Cast (Calpastatin) in Rattus norvegicus

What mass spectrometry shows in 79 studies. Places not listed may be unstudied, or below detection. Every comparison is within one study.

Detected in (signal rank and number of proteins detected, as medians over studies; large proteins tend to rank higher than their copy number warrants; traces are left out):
- bone marrow mesenchymal stromal cells | no. 220 of 7300 (1 study)
- neurointermediate lobe of pituitary | no. 520 of 7400 (2 studies, 430 to 600)
- NR8383 cells | no. 550 of 3700 (2 studies, 360 to 750)
- cardiac fibroblasts | no. 500 of 2800 (1 study)
- spleen | no. 580 of 2600 (1 study)
- cerebellar white matter | no. 810 of 4900 (1 study)
- right atrium | no. 880 of 5700 (1 study)
- PC12 cells | no. 760 of 3600 (3 studies, 380 to 860)
- left atrium | no. 960 of 5600 (1 study)
- INS-1 832/13 cells | no. 730 of 3200 (1 study)
- cerebellum molecular layer | no. 960 of 5100 (1 study)
- prostate | no. 840 of 3900 (1 study)
- heart | no. 860 of 4000 (11 studies, middle half 720 to 1200)
- left ventricle | no. 1000 of 5400 (1 study)
- cardiomyocytes | no. 850 of 3500 (4 studies, 540 to 1000)
- liver | no. 830 of 3300 (13 studies, middle half 590 to 970)
- right ventricle | no. 1100 of 5300 (1 study)
- C6 cells | no. 610 of 1300 (1 study)
- trigeminal ganglion | no. 1200 of 4800 (1 study)
- INS-1 cells | no. 1200 of 5000 (1 study)
- cultured neuronal cells | no. 1300 of 6300 (1 study)
- primitive heart tube | no. 1500 of 7100 (1 study)
- lung | no. 1200 of 5100 (3 studies, 880 to 1500)
- INS-1E cells | no. 1400 of 6300 (2 studies, 1100 to 1700)
- kidney | no. 1400 of 5100 (5 studies, 1300 to 2100)
- submandibular gland | no. 1300 of 4700 (1 study)
- NR8383 macrophages | no. 750 of 1300 (1 study)
- lateral septum | no. 1300 of 3800 (1 study)
- cardiomyocyte-neuron co-culture | no. 1000 of 2500 (1 study)
- colon | no. 920 of 1800 (1 study)
- heart left ventricle | no. 1300 of 3300 (4 studies, 610 to 1400)
- heart primordium | no. 2000 of 7200 (1 study)
- atrial cardiomyocytes | no. 1600 of 4400 (1 study)
- astrocytes | no. 1500 of 3700 (1 study)
- Sertoli cells | no. 1600 of 4400 (1 study)
- skeletal muscle | no. 1300 of 2600 (2 studies, 1000 to 1600)
- glomerulus | no. 2100 of 6200 (1 study)
- primary hepatocytes | no. 1300 of 2200 (1 study)
- spinal cord | no. 2200 of 6200 (3 studies, 700 to 3100)
- brain | no. 1600 of 3400 (4 studies, 890 to 2500)
- testis | no. 1600 of 2900 (3 studies, 1200 to 2600)
- RCS cells | no. 1900 of 3400 (1 study)
- hippocampus | no. 2400 of 5200 (6 studies, 1300 to 3500)
- kidney tubules | no. 2600 of 5900 (1 study)
- R28 cells | no. 2300 of 4200 (1 study)
- neocortex | no. 2300 of 3300 (1 study)
- spermatids | no. 2600 of 4200 (1 study)
- spermatocytes | no. 2700 of 4300 (1 study)
- medial amygdala | no. 2900 of 4500 (1 study)
- frontal cortex | no. 3300 of 5800 (2 studies, 2600 to 4000)
- medial prefrontal cortex | no. 3000 of 4500 (1 study)

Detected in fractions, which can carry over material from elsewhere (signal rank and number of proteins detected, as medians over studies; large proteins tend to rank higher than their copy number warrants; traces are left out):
- INS-1E cells, cytoplasm | no. 550 of 6800 (1 study)
- cultured neuronal cells, culture medium | no. 800 of 2900 (1 study)

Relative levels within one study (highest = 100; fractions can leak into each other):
- spleen 100, liver 88, heart 60, lung 59, down to brain 18
- lung 100, skeletal muscle 75, kidney 51, testis 38
- fractions of INS-1E cells: cytoplasm 100, whole 19, nucleus 1, membranes 1

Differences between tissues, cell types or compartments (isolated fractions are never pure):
- Rattus norvegicus | cardiac fibroblasts vs cardiomyocytes | 2.1-fold higher (n=3)
- femoral bone tissue of rats | defect callus with scaffold vs contralateral bone, diabetic rats, 21 days | 1.8-fold higher (n=4)
- Rattus norvegicus INS-1E cells | cytoplasm vs total lysate | 4-fold higher (n=3)
- Rattus norvegicus INS-1E cells | membrane fraction vs total lysate | 19-fold lower (n=3)
- Rattus norvegicus INS-1E cells | nucleus vs total lysate | 16-fold lower (n=3)
- Rattus norvegicus | liver vs brain | 4.6-fold higher (n=8, technical repeats)
- Rattus norvegicus | lung vs kidney | 1.8-fold higher (n=4)
- Rattus norvegicus | skeletal muscle vs liver, both fresh frozen | 1.8-fold lower (n=4)
- Rattus norvegicus | leg muscle vs kidney | 1.6-fold higher (n=4)
- Rattus norvegicus | testis vs liver, both fresh frozen | 1.6-fold lower (n=4)

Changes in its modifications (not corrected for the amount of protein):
- S120 phosphorylation (P27321): differentiated rat L6 myotubes | thapsigargin vs untreated | 2.3-fold higher (n=4)
- S143 phosphorylation (P27321): differentiated rat L6 myotubes | thapsigargin vs untreated | 3.1-fold higher (n=4)
- S171 phosphorylation (P27321): differentiated rat L6 myotubes | hyperosmotic stress vs untreated | 3.6-fold higher (n=3)
- S57 phosphorylation (P27321): kidney of Wistar rats | tacrolimus vs DMSO/PEG vehicle | 1.3-fold lower (n=5)
- S75 phosphorylation (P27321): differentiated rat L6 myotubes | thapsigargin vs untreated | 4.1-fold higher (n=4)
- S75 phosphorylation (P27321): differentiated rat L6 myotubes | hyperosmotic stress vs untreated | 2.1-fold higher (n=3)
- T173 phosphorylation (P27321): differentiated rat L6 myotubes | hyperosmotic stress vs untreated | 2.8-fold higher (n=3)